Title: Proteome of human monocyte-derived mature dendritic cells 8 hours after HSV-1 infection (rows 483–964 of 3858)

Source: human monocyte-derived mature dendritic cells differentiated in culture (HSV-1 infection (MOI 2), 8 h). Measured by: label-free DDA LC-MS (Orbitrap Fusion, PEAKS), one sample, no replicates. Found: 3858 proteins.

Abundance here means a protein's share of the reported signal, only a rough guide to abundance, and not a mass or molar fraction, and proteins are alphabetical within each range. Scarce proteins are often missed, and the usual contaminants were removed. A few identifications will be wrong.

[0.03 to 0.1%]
ADH5 (Alcohol dehydrogenase class-3); ADPGK (ADP-dependent glucokinase); ALDH1A2 (Retinal dehydrogenase 2); AP1B1 (AP-1 complex subunit beta-1); APEH (Acylamino-acid-releasing enzyme); ARF4 (ADP-ribosylation factor 4); ARRB1 (Beta-arrestin-1); ATL3 (Atlastin-3); ATP5ME (ATP synthase F(0) complex subunit e, mitochondrial); ATRX (Transcriptional regulator ATRX); BANF1 (Barrier-to-autointegration factor); BID (BH3-interacting domain death agonist); CA2 (Carbonic anhydrase 2); CAPN2 (Calpain-2 catalytic subunit); CCT4 (T-complex protein 1 subunit delta); CCT7 (T-complex protein 1 subunit eta).
CD40 (Tumor necrosis factor receptor superfamily member 5); CDA (Cytidine deaminase); CNPY3 (Protein canopy homolog 3); COPE (Coatomer subunit epsilon); COPG1 (Coatomer subunit gamma-1); COPZ1 (Coatomer subunit zeta-1); EIF4E (Eukaryotic translation initiation factor 4E); ELOC (Elongin-C); ERO1A (ERO1-like protein alpha); ETF1 (Eukaryotic peptide chain release factor subunit 1); ETHE1 (Persulfide dioxygenase ETHE1, mitochondrial); FKBP2 (Peptidyl-prolyl cis-trans isomerase FKBP2); FLII (Protein flightless-1 homolog); GALM (Galactose mutarotase); GLS (Glutaminase kidney isoform, mitochondrial); H6PD (GDH/6PGL endoplasmic bifunctional protein).
HINT1 (Adenosine 5'-monophosphoramidase HINT1); HLA-DMB (HLA class II histocompatibility antigen, DM beta chain); HNRNPAB (Heterogeneous nuclear ribonucleoprotein A/B); HNRNPR (Heterogeneous nuclear ribonucleoprotein R); HSPH1 (Heat shock protein 105 kDa); KARS1 (Lysine--tRNA ligase); KCTD12 (BTB/POZ domain-containing protein KCTD12); KHSRP (Far upstream element-binding protein 2); LMAN1 (Protein ERGIC-53); MAPK1 (Mitogen-activated protein kinase 1); MBOAT7 (Membrane-bound acylglycerophosphatidylinositol O-acyltransferase MBOAT7); METTL7A (Methyltransferase-like protein 7A); MMUT (Methylmalonyl-CoA mutase, mitochondrial); MYO1G (Unconventional myosin-Ig); NAPA (Alpha-soluble NSF attachment protein); NECAP2 (Adaptin ear-binding coat-associated protein 2).
PCMT1 (Protein-L-isoaspartate O-methyltransferase); PDCD6IP (Programmed cell death 6-interacting protein); PLEC (Plectin); PRMT1 (Protein arginine N-methyltransferase 1); PSMB4 (Proteasome subunit beta type-4); RAB14 (Ras-related protein Rab-14); RAB1A (Ras-related protein Rab-1A); RAD23B (UV excision repair protein RAD23 homolog B); RALY (RNA-binding protein Raly); RBM3 (RNA-binding protein 3); RFTN1 (Raftlin); RPL30 (60S ribosomal protein L30); RPL32 (60S ribosomal protein L32); RPL4 (Large ribosomal subunit protein uL4); RPS11 (Small ribosomal subunit protein uS17); RPS18 (Small ribosomal subunit protein uS13).
RPS24 (Small ribosomal subunit protein eS24); SLC25A20 (Mitochondrial carnitine/acylcarnitine carrier protein); SLC25A6 (ADP/ATP translocase 3); SNX2 (Sorting nexin-2); SSBP1 (Single-stranded DNA-binding protein, mitochondrial); SUMO3 (Small ubiquitin-related modifier 3); SYNGR2 (Synaptogyrin-2); TBCA (Tubulin-specific chaperone A); UL2 (Uracil-DNA glycosylase) from Human herpesvirus 1; UL46 (Tegument protein UL46) from Human herpesvirus 1; VAPA (Vesicle-associated membrane protein-associated protein A); VPS26A (Vacuolar protein sorting-associated protein 26A); WASHC5 (WASH complex subunit 5).

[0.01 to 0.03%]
ABCF3 (ATP-binding cassette sub-family F member 3); ABHD10 (Palmitoyl-protein thioesterase ABHD10, mitochondrial); ABI1 (Abl interactor 1); ABRACL (Costars family protein ABRACL); ACAT1 (Acetyl-CoA acetyltransferase, mitochondrial); ACAT2 (Acetyl-CoA acetyltransferase, cytosolic); ACOT9 (Acyl-coenzyme A thioesterase 9, mitochondrial); ACP1 (Low molecular weight phosphotyrosine protein phosphatase); ACSL1 (Long-chain-fatty-acid--CoA ligase 1); ACSL3 (Fatty acid CoA ligase Acsl3); ACSL4 (Long-chain-fatty-acid--CoA ligase 4); ACTB (Actin, cytoplasmic 1); ACTBL2 (Beta-actin-like protein 2); ACTN1 (Alpha-actinin-1); AGFG2 (Arf-GAP domain and FG repeat-containing protein 2); AHSA1 (Activator of 90 kDa heat shock protein ATPase homolog 1); AIFM1 (Apoptosis-inducing factor 1, mitochondrial); AIMP1 (Aminoacyl tRNA synthase complex-interacting multifunctional protein 1); AIMP2 (Aminoacyl tRNA synthase complex-interacting multifunctional protein 2); AIP (AH receptor-interacting protein); AKR1B1 (Aldo-keto reductase family 1 member B1); AKR7A2 (Aflatoxin B1 aldehyde reductase member 2); ALCAM (CD166 antigen); ALDH9A1 (4-trimethylaminobutyraldehyde dehydrogenase); ALG2 (Alpha-1,3/1,6-mannosyltransferase ALG2); ALOX15B (Polyunsaturated fatty acid lipoxygenase ALOX15B).
ALYREF (THO complex subunit 4); ANP32E (Acidic leucine-rich nuclear phosphoprotein 32 family member E); AP1M1 (AP-1 complex subunit mu-1); AP2A1 (AP-2 complex subunit alpha-1); AP2B1 (AP-2 complex subunit beta); AP2M1 (AP-2 complex subunit mu); AP2S1 (AP-2 complex subunit sigma); APOBR (Apolipoprotein B receptor); ARCN1 (Archain 1 isoform CRA_a); ARHGEF2 (Rho guanine nucleotide exchange factor 2); ATG3 (Ubiquitin-like-conjugating enzyme ATG3); ATIC (Bifunctional purine biosynthesis protein ATIC); ATP1B3 (Sodium/potassium-transporting ATPase subunit beta-3); ATP2A2 (Sarcoplasmic/endoplasmic reticulum calcium ATPase 2); ATP5F1D (ATP synthase F(1) complex subunit delta, mitochondrial); ATP5J2-PTCD1 (ATP5J2-PTCD1 readthrough); ATP5MG (ATP synthase F(0) complex subunit g, mitochondrial); ATP5MK (ATP synthase F(0) complex subunit k, mitochondrial); ATP5PF (ATP synthase peripheral stalk subunit F6, mitochondrial); ATP6V0D1 (V-type proton ATPase subunit d 1); ATP6V1C1 (V-type proton ATPase subunit C 1); ATP6V1E1 (V-type proton ATPase subunit E 1); ATP6V1H (V-type proton ATPase subunit H); BAX (Apoptosis regulator BAX); BOLA2 (BolA-like protein 2); BSG (Basigin).
BTF3 (Transcription factor BTF3); BUB3 (Mitotic checkpoint protein BUB3); BZW1 (eIF5-mimic protein 2); CAND1 (Cullin-associated NEDD8-dissociated protein 1); CAPRIN1 (Caprin-1); CASP7 (Caspase-7); CBR1 (Carbonyl reductase [NADPH] 1); CBR3 (Carbonyl reductase [NADPH] 3); CCT5 (T-complex protein 1 subunit epsilon); CD86 (T-lymphocyte activation antigen CD86); CD9 (Tetraspanin); CDV3 (Protein CDV3 homolog); CELF2 (CUGBP Elav-like family member 2); CKAP4 (Cytoskeleton-associated protein 4); CLINT1 (Clathrin interactor 1); CLTA (Clathrin light chain A); CMPK1 (UMP-CMP kinase); COPB1 (Coatomer subunit beta); COPB2 (Coatomer subunit beta'); COX5A (Cytochrome c oxidase subunit 5A mitochondrial); COX7A2 (Cytochrome c oxidase subunit 7A2, mitochondrial); CPNE1 (Copine-1); CPPED1 (Serine/threonine-protein phosphatase CPPED1); CPSF6 (Cleavage and polyadenylation specificity factor subunit 6); CPT1A (Carnitine O-palmitoyltransferase 1, liver isoform); CPVL (Probable serine carboxypeptidase CPVL).
CRYZL1 (Quinone oxidoreductase-like protein 1); CSK (Tyrosine-protein kinase CSK); CSNK2B (Casein kinase II subunit beta); CSRP1 (Cysteine and glycine-rich protein 1); CTSB (Cathepsin B); CTSC (Dipeptidyl peptidase 1); CTSH (Pro-cathepsin H); CTSL (Procathepsin L); CYBB (NADPH oxidase 2); CYCS (Cytochrome c); CYRIA (CYFIP-related Rac1 interactor A); DARS1 (Aspartate--tRNA ligase, cytoplasmic); DAZAP1 (DAZ-associated protein 1); DCTN2 (Dynactin subunit 2); DDX1 (ATP-dependent RNA helicase DDX1); DDX17 (Probable ATP-dependent RNA helicase DDX17); DDX39B (Spliceosome RNA helicase DDX39B); DDX6 (Probable ATP-dependent RNA helicase DDX6); DEK (Protein DEK); DERA (Deoxyribose-phosphate aldolase); DHRS7 (Dehydrogenase/reductase SDR family member 7); DHX9 (ATP-dependent RNA helicase A); DIAPH1 (Protein diaphanous homolog 1); DLST (Dihydrolipoyllysine-residue succinyltransferase component of 2-oxoglutarate dehydrogenase complex, mitochondrial); DNM2 (Dynamin-2); DPP3 (Dipeptidyl peptidase 3).
DSTN (Destrin); DUSP3 (Dual specificity protein phosphatase 3); DYNC1H1 (Cytoplasmic dynein 1 heavy chain 1); DYNC1I2 (Cytoplasmic dynein 1 intermediate chain 2); DYNLRB1 (Dynein light chain roadblock-type 1); EFTUD2 (116 kDa U5 small nuclear ribonucleoprotein component); EIF2S1 (Eukaryotic translation initiation factor 2 subunit 1); EIF2S2 (Eukaryotic translation initiation factor 2 subunit 2); EIF3A (Eukaryotic translation initiation factor 3 subunit A); EIF3D (Eukaryotic translation initiation factor 3 subunit D); EIF3E (Eukaryotic translation initiation factor 3 subunit E); EIF3F (Eukaryotic translation initiation factor 3 subunit F); EIF3I (Eukaryotic translation initiation factor 3 subunit I); EIF3J (Eukaryotic translation initiation factor 3 subunit J); EIF3K (Eukaryotic translation initiation factor 3 subunit K); EIF3M (Eukaryotic translation initiation factor 3 subunit M); EIF4A2 (Eukaryotic initiation factor 4A-II); EIF4A3 (Eukaryotic initiation factor 4A-III); EIF4G1 (Eukaryotic translation initiation factor 4 gamma 1); EIF6 (Eukaryotic translation initiation factor 6); ELAVL1 (ELAV-like protein 1); EML4 (Echinoderm microtubule-associated protein-like 4); EPB41L2 (Band 4.1-like protein 2); EPRS1 (Bifunctional glutamate/proline--tRNA ligase); ERH (Enhancer of rudimentary homolog); ETFB (Electron transfer flavoprotein subunit beta).
FABP3 (Fatty acid-binding protein heart); FKBP15 (FK506-binding protein 15); FKBP3 (Peptidyl-prolyl cis-trans isomerase FKBP3); FMNL1 (Formin-like protein 1); FUBP1 (Far upstream element-binding protein 1); GARS1 (Glycine--tRNA ligase); GCA (Grancalcin); GFPT1 (Glutamine--fructose-6-phosphate aminotransferase [isomerizing] 1); GGCT (Gamma-glutamylcyclotransferase); GLO1 (Lactoylglutathione lyase); GLRX (Glutaredoxin-1); GMFG (Glia maturation factor gamma); GNA13 (Guanine nucleotide-binding protein subunit alpha-13); GNAI3 (Guanine nucleotide-binding protein G(i) subunit alpha-3); GNB4 (Guanine nucleotide-binding protein subunit beta-4); GNG5 (Guanine nucleotide-binding protein G(I)/G(S)/G(O) subunit gamma-5); GOT2 (Aspartate aminotransferase, mitochondrial); GRB2 (Growth factor receptor-bound protein 2); GRHPR (Glyoxylate reductase/hydroxypyruvate reductase); GSPT1 (Eukaryotic peptide chain release factor GTP-binding subunit ERF3A); GYG1 (Glycogenin-1); H0YHG0 (DnaJ homolog subfamily C member 14); H1-5 (Histone H1.5); H3BN98 (40S ribosomal protein S15a); HADH (Hydroxyacyl-coenzyme A dehydrogenase, mitochondrial); HARS1 (Histidine--tRNA ligase, cytoplasmic).
HMGA1 (High mobility group protein HMG-I/HMG-Y); HNRNPDL (Heterogeneous nuclear ribonucleoprotein D-like); HNRNPH2 (Heterogeneous nuclear ribonucleoprotein H2); HNRNPH3 (Heterogeneous nuclear ribonucleoprotein H3); HNRNPL (Heterogeneous nuclear ribonucleoprotein L); HNRNPUL2 (Heterogeneous nuclear ribonucleoprotein U-like protein 2); HPRT1 (Hypoxanthine-guanine phosphoribosyltransferase); HSD17B10 (3-hydroxyacyl-CoA dehydrogenase type-2); HSD17B12 (Very-long-chain 3-oxoacyl-CoA reductase); IDH3A (Isocitrate dehydrogenase [NAD] subunit alpha, mitochondrial); IKBKG (NF-kappa-B essential modulator); IL1RN (Interleukin-1 receptor antagonist protein); IMPDH1 (Inosine-5'-monophosphate dehydrogenase); IMPDH2 (Inosine-5'-monophosphate dehydrogenase 2); IPO7 (Importin-7); IRF4 (Interferon regulatory factor 4); IST1 (IST1 homolog); ITGB2 (Integrin beta-2); KHDRBS1 (KH domain-containing, RNA-binding, signal transduction-associated protein 1); KIF5B (Kinesin-1 heavy chain); LAMP2 (Lysosome-associated membrane glycoprotein 2); LAMTOR1 (Ragulator complex protein LAMTOR1); LAMTOR3 (Ragulator complex protein LAMTOR3); LAMTOR5 (Ragulator complex protein LAMTOR5); LOC102724023 (Uncharacterized protein); LPCAT2 (Lysophosphatidylcholine acyltransferase 2).
LPXN (Leupaxin); LRRFIP1 (Leucine-rich repeat flightless-interacting protein 1); LYPLA1 (Acyl-protein thioesterase 1); LYPLA2 (Acyl-protein thioesterase 2); MALT1 (Mucosa-associated lymphoid tissue lymphoma translocation protein 1); MAN2B1 (Lysosomal alpha-mannosidase); MAOA (Amine oxidase [flavin-containing] A); MAT2A (S-adenosylmethionine synthase isoform type-2); MAT2B (Methionine adenosyltransferase 2 subunit beta); MATR3 (Matrin-3); ME2 (NAD-dependent malic enzyme, mitochondrial); MESD (LRP chaperone MESD); MGST1 (Microsomal glutathione S-transferase 1); MICAL1 ([F-actin]-monooxygenase MICAL1); MOB1A (MOB kinase activator 1A); MREG (Melanoregulin); MTAP (S-methyl-5'-thioadenosine phosphorylase); MTDH (Protein LYRIC); MVD (Diphosphomevalonate decarboxylase); MYO1F (Unconventional myosin-If); NCEH1 (Neutral cholesterol ester hydrolase 1); NCF2 (Neutrophil cytosol factor 2); NDRG1 (Protein NDRG1); NDUFA10 (NADH dehydrogenase [ubiquinone] 1 alpha subcomplex subunit 10 mitochondrial); NDUFB10 (NADH dehydrogenase [ubiquinone] 1 beta subcomplex subunit 10); NEC1 (Nuclear egress protein 1) from Human herpesvirus 1.
NFKB2 (Nuclear factor NF-kappa-B p100 subunit); NIBAN2 (Protein Niban 2); NIPSNAP2 (Protein NipSnap homolog 2); NME1 (Nucleoside diphosphate kinase A); NNT (NAD(P) transhydrogenase, mitochondrial); NOP56 (Nucleolar protein 56); NPEPPS (Puromycin-sensitive aminopeptidase); NSF (Vesicle-fusing ATPase); NUCB1 (Nucleobindin-1); NUDC (Nuclear migration protein nudC); NUDT5 (ADP-sugar pyrophosphatase); OGDH (2-oxoglutarate dehydrogenase complex component E1); OSGEP (tRNA N6-adenosine threonylcarbamoyltransferase); PACSIN2 (Protein kinase C and casein kinase substrate in neurons protein 2); PAFAH1B2 (Platelet-activating factor acetylhydrolase IB subunit alpha2); PAICS (Bifunctional phosphoribosylaminoimidazole carboxylase/phosphoribosylaminoimidazole succinocarboxamide synthetase); PCK2 (Phosphoenolpyruvate carboxykinase [GTP], mitochondrial); PDHA1 (Pyruvate dehydrogenase E1 component subunit alpha, somatic form, mitochondrial); PDHB (Pyruvate dehydrogenase E1 component subunit beta, mitochondrial); PEX11B (Peroxisomal membrane protein 11B); PFDN2 (Prefoldin subunit 2); PHPT1 (14 kDa phosphohistidine phosphatase); PIP4K2A (Phosphatidylinositol 5-phosphate 4-kinase type-2 alpha); PITPNA (Phosphatidylinositol transfer protein alpha isoform); PITPNB (Phosphatidylinositol transfer protein beta isoform); PLBD1 (Phospholipase B-like 1).
PLP2 (Proteolipid protein 2); PPID (Peptidyl-prolyl cis-trans isomerase D); PPM1A (Protein phosphatase 1A); PPM1F (Protein phosphatase 1F); PPP1CB (Serine/threonine-protein phosphatase PP1-beta catalytic subunit); PPP1R14A (Protein phosphatase 1 regulatory subunit 14A); PPP1R18 (Phostensin); PPP2CA (Serine/threonine-protein phosphatase 2A catalytic subunit alpha isoform); PRCP (Lysosomal Pro-X carboxypeptidase); PREP (Prolyl endopeptidase); PRKAR1A (cAMP-dependent protein kinase type I-alpha regulatory subunit); PRKCD (Protein kinase C delta type); PRPF19 (Pre-mRNA-processing factor 19); PSAT1 (Phosphoserine aminotransferase); PSMB10 (Proteasome subunit beta type-10); PSMB2 (Proteasome subunit beta type-2); PSMB6 (Proteasome subunit beta type-6); PSMB9 (Proteasome subunit beta type-9); PSMC2 (26S proteasome regulatory subunit 7); PSMC3 (26S protease regulatory subunit 6A); PSMC5 (26S proteasome regulatory subunit 8); PSMC6 (26S protease regulatory subunit 10B); PSMD1 (26S proteasome non-ATPase regulatory subunit 1); PSMD11 (26S proteasome non-ATPase regulatory subunit 11); PSMD12 (26S proteasome non-ATPase regulatory subunit 12); PSMD13 (26S proteasome non-ATPase regulatory subunit 13).
PSMD14 (26S proteasome non-ATPase regulatory subunit 14); PSMD2 (26S proteasome non-ATPase regulatory subunit 2); PSMD3 (26S proteasome non-ATPase regulatory subunit 3); PSMD6 (26S proteasome non-ATPase regulatory subunit 6); PTGS1 (Prostaglandin G/H synthase 1); PTPRC (Receptor-type tyrosine-protein phosphatase C); PTPRE (Receptor-type tyrosine-protein phosphatase epsilon); RAB10 (Ras-related protein Rab-10); RAB18 (Ras-related protein Rab-18); RAB21 (Ras-related protein Rab-21); RAB2A (Ras-related protein Rab-2A); RAB5A (Ras-related protein Rab-5A); RAB6A (Ras-related protein Rab-6A); RANBP1 (Ran-specific GTPase-activating protein); RAP1A (Ras-related protein Rap-1A); RAP2B (Ras-related protein Rap-2b); RARS1 (Arginine--tRNA ligase, cytoplasmic); RASSF2 (Ras association domain-containing protein 2); RIR2 (Ribonucleoside-diphosphate reductase small subunit) from Human herpesvirus 1; RO60 (RNA-binding protein RO60); RPAP3 (RNA polymerase II-associated protein 3); RPL10 (Large ribosomal subunit protein uL16); RPL15 (Ribosomal protein L15); RPL18A (60S ribosomal protein L18a); RPL19 (Ribosomal protein L19); RPL21 (Large ribosomal subunit protein eL21).
RPL24 (60S ribosomal protein L24); RPL27 (Large ribosomal subunit protein eL27); RPL29 (Large ribosomal subunit protein eL29); RPL3 (Large ribosomal subunit protein uL3); RPL35 (Large ribosomal subunit protein uL29); RPL35A (Large ribosomal subunit protein eL33); RPL38 (Large ribosomal subunit protein eL38); RPLP0 (Large ribosomal subunit protein uL10); RPS10 (Small ribosomal subunit protein eS10); RPS13 (Small ribosomal subunit protein uS15); RPS14 (Small ribosomal subunit protein uS11); RPS16 (Small ribosomal subunit protein uS9); RPS17 (Small ribosomal subunit protein eS17); RPS19 (Small ribosomal subunit protein eS19); RPS21 (40S ribosomal protein S21); RPS23 (Small ribosomal subunit protein uS12); RPS26 (Small ribosomal subunit protein eS26); RPS27 (Small ribosomal subunit protein eS27); RPS29 (Small ribosomal subunit protein uS14); RPS5 (40S ribosomal protein S5); SAMD9L (Sterile alpha motif domain-containing protein 9-like); SARS1 (Serine--tRNA ligase, cytoplasmic); SASH3 (SAM and SH3 domain-containing protein 3); SCAMP2 (Secretory carrier-associated membrane protein 2); SCCPDH (Saccharopine dehydrogenase-like oxidoreductase); SCP2 (Sterol carrier protein 2).
SCPEP1 (Retinoid-inducible serine carboxypeptidase); SDHA (Succinate dehydrogenase [ubiquinone] flavoprotein subunit mitochondrial); SEC22B (Vesicle-trafficking protein SEC22b); SEC23A (Protein transport protein Sec23A); SEC31A (Protein transport protein Sec31A); SEPT11 (Septin 11 isoform CRA_b); SEPTIN6 (Septin-6); SEPTIN7 (Septin-7); SEPTIN9 (Septin-9); SERBP1 (SERPINE1 mRNA-binding protein 1); SF3B1 (Splicing factor 3B subunit 1); SGPL1 (Sphingosine-1-phosphate lyase 1); SH3BP1 (SH3 domain-binding protein 1); SH3KBP1 (SH3 domain-containing kinase-binding protein 1); SIRPA (Tyrosine-protein phosphatase non-receptor type substrate 1); SKP1 (S-phase kinase-associated protein 1); SLC16A3 (Monocarboxylate transporter 4); SLC25A1 (Tricarboxylate transport protein, mitochondrial); SLC25A24 (Mitochondrial adenyl nucleotide antiporter SLC25A24); SLC27A3 (Long-chain fatty acid transport protein 3); SLC3A2 (4F2 cell-surface antigen heavy chain); SNRPC (U1 small nuclear ribonucleoprotein C); SNRPD1 (Small nuclear ribonucleoprotein Sm D1); SNRPD2 (Small nuclear ribonucleoprotein Sm D2); SNRPF (Small nuclear ribonucleoprotein F); SNX1 (Sorting nexin-1).
SNX3 (Sorting nexin-3); SNX6 (Sorting nexin); SOAT1 (Sterol O-acyltransferase 1); SPCS1 (Signal peptidase complex subunit 1); SPCS2 (Signal peptidase complex subunit 2); SPCS3 (Signal peptidase complex subunit 3); SPG21 (Maspardin); SPN (Leukosialin); SRI (Sorcin); SRP14 (Signal recognition particle 14 kDa protein); SRSF1 (Serine/arginine-rich splicing factor 1); SRSF2 (Serine/arginine-rich-splicing factor 2); SRSF7 (Serine/arginine-rich-splicing factor 7); SSB (Lupus La protein); SSR1 (Translocon-associated protein subunit alpha); STRAP (Serine-threonine kinase receptor-associated protein); STX7 (Syntaxin-7); SUCLG1 (Succinate--CoA ligase [ADP/GDP-forming] subunit alpha, mitochondrial); SUGT1 (Protein SGT1 homolog); SULT1A1 (Sulfotransferase 1A1); SWAP70 (Switch-associated protein 70); SYK (Tyrosine-protein kinase SYK); SYNCRIP (Heterogeneous nuclear ribonucleoprotein Q); SYNE1 (Nesprin-1); TAPBP (Tapasin); TARDBP (TAR DNA-binding protein 43).
TBC1D13 (TBC1 domain family member 13); TBXAS1 (Thromboxane-A synthase); TFRC (Transferrin receptor protein 1); THRAP3 (Thyroid hormone receptor-associated protein 3); TIGAR (Fructose-2,6-bisphosphatase TIGAR); TMED10 (Transmembrane emp24 domain-containing protein 10); TMED2 (Transmembrane emp24 domain-containing protein 2); TMED7 (Transmembrane emp24 domain-containing protein 7); TMOD3 (Tropomodulin-3); TMPO (Lamina-associated polypeptide 2, isoforms beta/gamma); TMX1 (Thioredoxin-related transmembrane protein 1); TNPO1 (Transportin-1); TPD52L2 (Tumor protein D54); TPP2 (Tripeptidyl-peptidase 2); TRAFD1 (TRAF-type zinc finger domain-containing protein 1); TRIM28 (Transcription intermediary factor 1-beta); TRMT6 (tRNA (adenine(58)-N(1))-methyltransferase non-catalytic subunit TRM6); TSN (Translin); TUBB2A (Tubulin beta-2A chain); TXN2 (Thioredoxin, mitochondrial); TXNDC5 (Thioredoxin domain-containing protein 5); U2AF2 (Splicing factor U2AF 65 kDa subunit); UBE2N (Ubiquitin-conjugating enzyme E2 N); UFL1 (E3 UFM1-protein ligase 1); UGGT1 (UDP-glucose:glycoprotein glucosyltransferase 1); UL14 (Tegument protein UL14) from Human herpesvirus 1.
UL26 (Capsid scaffolding protein) from Human herpesvirus 1; UL37 (Inner tegument protein) from Human herpesvirus 1; UQCRB (Cytochrome b-c1 complex subunit 7); USO1 (General vesicular transport factor p115); USP10 (Ubiquitin carboxyl-terminal hydrolase 10); USP5 (Ubiquitin carboxyl-terminal hydrolase 5); VDAC1 (Non-selective voltage-gated ion channel VDAC1); WASF2 (Actin-binding protein WASF2); WDR26 (WD repeat-containing protein 26); WIPF1 (WAS/WASL-interacting protein family member 1); XPNPEP1 (Xaa-Pro aminopeptidase 1); XPO1 (Exportin-1); YARS1 (Tyrosine--tRNA ligase, cytoplasmic); ZC3H18 (Zinc finger CCCH domain-containing protein 18); ZMPSTE24 (CAAX prenyl protease 1 homolog).